**Homo sapiens ADP-ribose pyrophosphatase, mitochondrial (NUDT9) [Q9BW91] (entries 1 to 202 of 607)**

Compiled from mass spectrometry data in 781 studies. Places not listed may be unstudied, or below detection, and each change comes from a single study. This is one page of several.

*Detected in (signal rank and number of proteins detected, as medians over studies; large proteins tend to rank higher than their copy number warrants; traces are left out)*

- SK-MEL-2 cells	rank 590 of 6600 (1 study)
- K029A cells	rank 870 of 6600 (1 study)
- Hep3B2.1-7 cells	rank 960 of 6600 (1 study)
- LNCaP AI cells	rank 1100 of 6700 (1 study)
- renal proximal tubular epithelial cells (Homo sapiens with BK polyomavirus)	rank 1200 of 7500 (1 study)
- LGG275 astrocytoma cells	rank 1000 of 5300 (1 study)
- renal proximal tubular epithelial cells	rank 1300 of 7500 (1 study)
- low-grade serous ovarian carcinoma cell lines	rank 1100 of 5500 (1 study)
- pericytes (Homo sapiens with Severe acute respiratory syndrome coronavirus 2)	rank 1300 of 6500 (1 study)
- HEK293T cells (Homo sapiens with Severe acute respiratory syndrome coronavirus 2)	rank 1100 of 5200 (1 study)
- cultured adipocytes	rank 1200 of 6000 (1 study)
- MRC-5 cells	rank 1200 of 5900 (1 study)
- hESC-derived organoids	rank 1400 of 7200 (1 study)
- pericytes (Homo sapiens with Human immunodeficiency virus 1 with Severe acute respiratory syndrome coronavirus 2)	rank 1300 of 6500 (1 study)
- MRC-5 cells (Homo sapiens with Simian adenovirus Y25 with Severe acute respiratory syndrome coronavirus 2)	rank 1300 of 5900 (1 study)
- choroid plexus organoids	rank 1400 of 6300 (1 study)
- kidney tubules	rank 1200 of 5000 (1 study)
- mesangial cells	rank 1500 of 6800 (1 study)
- EBC-1 cells	rank 1300 of 5000 (2 studies, 1000 to 1600)
- HFFF2 cells (Homo sapiens with Human betaherpesvirus 5)	rank 1500 of 6800 (1 study)
- pancreatic cancer cell lines	rank 1200 of 3500 (1 study)
- KM12C cells	rank 1600 of 6800 (1 study)
- SNU-C5 cells (Homo sapiens with Escherichia coli)	rank 1900 of 9100 (1 study)
- pancreatic duct-like organoids	rank 1400 of 5200 (2 studies, 900 to 2000)
- induced hepatocytes	rank 1600 of 5900 (1 study)
- A549 cells (Homo sapiens with Influenza A virus)	rank 1900 of 8600 (3 studies, 1200 to 2400)
- valve interstitial cells	rank 1800 of 7600 (1 study)
- cardiac organoids	rank 1500 of 5200 (2 studies, 910 to 2100)
- SNU-C5 cells	rank 1900 of 8000 (1 study)
- fibroblasts (Homo sapiens with Human betaherpesvirus 5)	rank 1800 of 6900 (1 study)
- microglia	rank 1900 of 7200 (1 study)
- pericytes	rank 1800 of 6500 (1 study)
- mammary epithelial and breast cancer cell lines	rank 1500 of 4300 (1 study)
- BeWo b30 cells	rank 1400 of 4000 (1 study)
- head and neck squamous cell carcinoma tumor	rank 2200 of 9200 (1 study)
- iPSC-derived retinal pigment epithelium	rank 2000 of 7600 (1 study)
- Merkel cell carcinoma xenograft tumor (Homo sapiens with Mus musculus)	rank 2400 of 11000 (1 study)
- HGEK-16 gingival keratinocytes (Homo sapiens with Aggregatibacter actinomycetemcomitans)	rank 1300 of 3300 (1 study)
- kidney cortex	rank 1800 of 6200 (1 study)
- H441 cells	rank 2000 of 7600 (3 studies, 1800 to 2500)
- differentiated neural progenitor cells	rank 1800 of 5900 (1 study)
- liver spheroids	rank 1800 of 5900 (1 study)
- HFFF2 cells	rank 1900 of 6700 (1 study)
- NB1 cells	rank 2100 of 8300 (2 studies, 1200 to 3100)
- right atrium	rank 1700 of 5200 (2 studies, 1500 to 1900)
- metastatic pancreatic ductal adenocarcinoma tumor	rank 2000 of 7000 (1 study)
- LM2 cells	rank 2000 of 7400 (1 study)
- HGEK-16 gingival keratinocytes (Homo sapiens with Aggregatibacter aphrophilus)	rank 1400 of 3300 (1 study)
- LNCaP cells	rank 2000 of 6600 (3 studies, 2000 to 2900)
- tear fluid	rank 1200 of 2400 (5 studies, 590 to 1500)
- pancreatic neuroendocrine neoplasm	rank 2100 of 7000 (1 study)
- Ishikawa cells	rank 1800 of 5400 (2 studies, 1100 to 2500)
- HGEK-16 gingival keratinocytes (Homo sapiens with Aggregatibacter aphrophilus with Aggregatibacter actinomycetemcomitans)	rank 1400 of 3300 (1 study)
- pluripotent stem cells	rank 1900 of 5600 (1 study)
- HFFF-TERT fibroblasts (Homo sapiens with Human betaherpesvirus 5)	rank 2100 of 7000 (2 studies)
- KCNR cells	rank 2300 of 8700 (1 study)
- jejunal enterocytes	rank 2000 of 6200 (1 study)
- testis	rank 1900 of 5700 (1 study)
- A2780 cells	rank 2000 of 6100 (4 studies, 1300 to 3500)
- pancreas	rank 1900 of 5500 (4 studies, 1000 to 4200)
- HT-29 cells	rank 2200 of 7500 (5 studies, 1800 to 3300)
- urothelial cells (Homo sapiens with BK polyomavirus)	rank 2200 of 7500 (1 study)
- MDA-MB-415 cells	rank 1600 of 4000 (1 study)
- MCF7 and T47D cells	rank 2200 of 7400 (1 study)
- skeletal muscle	rank 1700 of 4200 (5 studies, 1200 to 2200)
- Caki-2 cells	rank 1500 of 3300 (1 study)
- prostate cancer cells	rank 2500 of 9600 (1 study)
- MAST109 cells	rank 2400 of 8700 (1 study)
- kidney tubular epithelial cells	rank 2500 of 9200 (1 study)
- urothelial cells	rank 2300 of 7500 (1 study)
- blood outgrowth endothelial cells	rank 2400 of 8300 (1 study)
- U2OS cells	rank 2100 of 6500 (14 studies, middle half 1900 to 2600)
- intestine	rank 1200 of 2200 (1 study)
- SNU-423 cells	rank 2200 of 6600 (1 study)
- iPSC-derived macrophages	rank 2300 of 7200 (2 studies, 1800 to 2700)
- HCC1937 cells	rank 1700 of 4100 (1 study)
- heart left ventricle	rank 2000 of 5500 (3 studies, 1600 to 2100)
- SK-N-BE(2)-C cells	rank 1800 of 4700 (1 study)
- KM12SM cells	rank 2200 of 6700 (1 study)
- A549 cells (Homo sapiens with Simian adenovirus Y25 with Severe acute respiratory syndrome coronavirus 2)	rank 2200 of 6400 (1 study)
- left atrium	rank 2000 of 5300 (1 study)
- embryoid bodies	rank 2300 of 7200 (1 study)
- fibroblasts (Homo sapiens with human cytomegalovirus)	rank 2200 of 6600 (1 study)
- luminal progenitor cells	rank 2100 of 5800 (1 study)
- RKO cells	rank 2200 of 6500 (6 studies, 1600 to 2800)
- coronary artery endothelial cells	rank 1700 of 3900 (2 studies, 1600 to 1800)
- soleus muscle	rank 1900 of 4700 (2 studies, 1800 to 1900)
- VL-17A cells	rank 2100 of 6100 (1 study)
- T47D cells	rank 1900 of 4800 (3 studies, 1500 to 2900)
- kidney endothelial cells	rank 2500 of 8500 (1 study)
- cerebral organoids	rank 2200 of 6100 (7 studies, 1300 to 2900)
- cardiac endothelial cells	rank 2500 of 8400 (1 study)
- OVSAHO cells	rank 1900 of 5000 (1 study)
- liver endothelial cells	rank 2600 of 8400 (1 study)
- U-87 MG cells	rank 2500 of 7900 (2 studies, 1900 to 3000)
- right ventricle myocardium	rank 1400 of 2600 (1 study)
- A549 cells (Homo sapiens with Severe acute respiratory syndrome coronavirus 2)	rank 2200 of 6000 (2 studies, 1700 to 2600)
- HGEK-16 gingival keratinocytes	rank 1600 of 3100 (1 study)
- kidney organoids	rank 1700 of 3500 (1 study)
- germinal vesicle oocytes	rank 2200 of 6000 (1 study)
- A549-hACE2 cells	rank 2300 of 6700 (1 study)
- colorectal cancer organoids	rank 2300 of 6300 (2 studies, 1900 to 2600)
- interventricular septum	rank 2100 of 5400 (1 study)
- lung endothelial cells	rank 2600 of 8500 (1 study)
- stem cell-derived islets	rank 2000 of 4700 (1 study)
- aortic endothelial cells	rank 2200 of 6100 (2 studies, 2100 to 2400)
- brain endothelial cells	rank 2600 of 8500 (1 study)
- hTERT RPE-1 cells	rank 2500 of 7800 (2 studies, 2000 to 3000)
- glioblastoma cells	rank 2400 of 6800 (4 studies, 1900 to 4000)
- Ramos cells	rank 2100 of 5500 (4 studies, 1200 to 2600)
- HepaRG cells	rank 1400 of 2200 (2 studies, 1200 to 1500)
- GSC456 glioblastoma stem cells	rank 2400 of 7000 (1 study)
- iPSC-derived astrocytes (Homo sapiens with JC polyomavirus)	rank 2500 of 7600 (1 study)
- SK-MEL-28 cells	rank 3000 of 11000 (1 study)
- NT2 cells	rank 2300 of 6100 (2 studies, 1500 to 3100)
- A549-hACE2 cells (Homo sapiens with Severe acute respiratory syndrome coronavirus 2)	rank 2400 of 6700 (1 study)
- LS180 cells	rank 3000 of 11000 (1 study)
- hepatocyte spheroids	rank 1700 of 3200 (3 studies, 1600 to 2200)
- iPSC-derived myoblasts	rank 2200 of 5700 (1 study)
- bronchial epithelial cells	rank 2200 of 5500 (1 study)
- exocrine pancreas	rank 2200 of 5800 (2 studies, 2200 to 2300)
- hepatocyte-like cells	rank 1700 of 3300 (1 study)
- A-498 cells	rank 2500 of 7400 (1 study)
- telencephalic organoids	rank 2300 of 5900 (1 study)
- induced pluripotent stem cells	rank 2600 of 7700 (14 studies, middle half 2000 to 3100)
- occipital artery	rank 1900 of 4200 (1 study)
- HT-1080 cells	rank 2700 of 8200 (3 studies, 2400 to 4700)
- OECM-1 cells	rank 2400 of 6700 (1 study)
- BE(2)-C cells	rank 2200 of 5400 (2 studies, 1900 to 2500)
- astrocytes	rank 2100 of 4800 (2 studies, 2000 to 2100)
- SKOV3-IP1 cells	rank 2400 of 6300 (1 study)
- OV81.2 cells	rank 2500 of 7200 (1 study)
- stem cell-derived cerebral organoids	rank 2200 of 5600 (1 study)
- astrocytes (Homo sapiens with Severe acute respiratory syndrome coronavirus 2)	rank 2200 of 5600 (1 study)
- myocardium	rank 2300 of 6000 (1 study)
- SK-OV-3 cells	rank 1900 of 3900 (5 studies, 1100 to 2700)
- skin fibroblasts	rank 2200 of 5100 (4 studies, 1600 to 4000)
- kidney tubulointerstitium	rank 2500 of 6800 (1 study)
- brainstem organoids	rank 1700 of 3000 (1 study)
- HFFF-TERT fibroblasts (Homo sapiens with human cytomegalovirus)	rank 2300 of 5800 (1 study)
- T-REx-293 cells	rank 2600 of 7100 (2 studies, 2000 to 3100)
- GP2d cells	rank 2400 of 6200 (1 study)
- cancer cell lines	rank 2600 of 6900 (2 studies, 2000 to 3100)
- astrocytes (Homo sapiens with Human immunodeficiency virus 1 with Severe acute respiratory syndrome coronavirus 2)	rank 2300 of 5600 (1 study)
- primary hepatocytes	rank 2300 of 5400 (2 studies, 2000 to 2600)
- jejunal mucosa	rank 2500 of 6400 (1 study)
- WM239A cells	rank 2600 of 7200 (1 study)
- frontal cortex	rank 2000 of 4100 (3 studies)
- hepatocytes	rank 2000 of 4100 (7 studies, 1500 to 2500)
- left ventricle myocardium	rank 1600 of 2700 (1 study)
- colon goblet cells	rank 2600 of 6800 (1 study)
- bronchial epithelial cells (Homo sapiens with Severe acute respiratory syndrome-related coronavirus)	rank 2300 of 5400 (1 study)
- foreskin fibroblasts	rank 2600 of 7200 (1 study)
- H9 embryonic stem cells	rank 2100 of 4600 (1 study)
- motor cortex	rank 1700 of 3000 (1 study)
- keratinocytes	rank 2000 of 4000 (5 studies, 1700 to 2600)
- 293T cells (Homo sapiens with Severe acute respiratory syndrome coronavirus 2)	rank 2800 of 7600 (1 study)
- Hs 578T cells	rank 2300 of 5500 (1 study)
- endothelial colony forming cells	rank 2900 of 8300 (1 study)
- OCI-Ly1 cells	rank 2800 of 7900 (1 study)
- Huh7 cells (Homo sapiens with Severe acute respiratory syndrome coronavirus 2)	rank 2800 of 7600 (1 study)
- fibroblasts	rank 2700 of 7000 (4 studies, 2200 to 4700)
- prostate cancer organoids	rank 2700 of 7100 (1 study)
- melanoma cells	rank 2800 of 7400 (1 study)
- HFFF-TERT fibroblasts	rank 2700 of 6900 (2 studies, 2600 to 2800)
- bronchial epithelial cells (Homo sapiens with Severe acute respiratory syndrome coronavirus 2)	rank 2400 of 5400 (1 study)
- SW620 cells	rank 2600 of 6700 (4 studies, 2300 to 4100)
- HPAC cells	rank 2500 of 6100 (1 study)
- embryonic stem cells	rank 2700 of 7100 (6 studies, 1900 to 4600)
- 293T cells	rank 2800 of 7600 (1 study)
- pancreatic islets	rank 2200 of 4700 (3 studies, 1800 to 2400)
- WaGa cells (Homo sapiens with Merkel cell polyomavirus)	rank 2100 of 4200 (1 study)
- naive pluripotent stem cells	rank 2100 of 4300 (1 study)
- synovial membrane	rank 2700 of 7000 (1 study)
- OMM2.3 cells	rank 1900 of 3300 (1 study)
- prostate tumor orthograft (Homo sapiens with Mus musculus)	rank 1800 of 3000 (1 study)
- iPSC-derived cardiomyocytes	rank 2500 of 6100 (6 studies, 1600 to 3300)
- prefrontal cortex	rank 3000 of 8500 (1 study)
- cholangiocytes	rank 2800 of 7500 (1 study)
- heart	rank 2100 of 4200 (1 study)
- neuroblastoma cells	rank 2000 of 3800 (1 study)
- AMO-1 cells	rank 2400 of 5300 (1 study)
- HCT-15 cells	rank 2500 of 5900 (2 studies, 1300 to 3700)
- HFFF-TERT fibroblasts (Homo sapiens with Vaccinia virus)	rank 2700 of 6900 (2 studies, 2600 to 2900)
- RD cells	rank 2900 of 7700 (2 studies, 2200 to 3600)
- HK-2 cells (Homo sapiens with Severe acute respiratory syndrome coronavirus 2)	rank 2200 of 4300 (1 study)
- A549-ACE2 cells (Homo sapiens with Severe acute respiratory syndrome-related coronavirus)	rank 2500 of 5700 (1 study)
- BT-549 cells	rank 2800 of 7000 (3 studies, 1600 to 3000)
- dental pulp stem cells	rank 2200 of 4400 (1 study)
- patient-derived glioblastoma cells	rank 2100 of 4100 (1 study)
- MOLT-4 cells	rank 2500 of 5600 (2 studies, 2400 to 2500)
- A549 cells	rank 2700 of 6500 (23 studies, middle half 2200 to 3200)
- Ewing sarcoma cells	rank 2900 of 7300 (1 study)
- C3A cells	rank 2000 of 3400 (1 study)
- colon	rank 2600 of 5800 (2 studies, 1800 to 3300)
- thyroid gland	rank 2100 of 4000 (1 study)
- RPE1 cells	rank 2400 of 5100 (2 studies, 2200 to 2600)
- fibroblasts (Homo sapiens with Murine respirovirus)	rank 2900 of 7300 (1 study)
- H460 cells	rank 2300 of 4800 (2 studies, 1900 to 2800)
- proximal tubular epithelial cells	rank 2700 of 6400 (1 study)
- LS1034 cells	rank 3000 of 7900 (1 study)
- A549-ACE2 cells (Homo sapiens with Severe acute respiratory syndrome coronavirus 2)	rank 2600 of 5700 (3 studies, 1700 to 2700)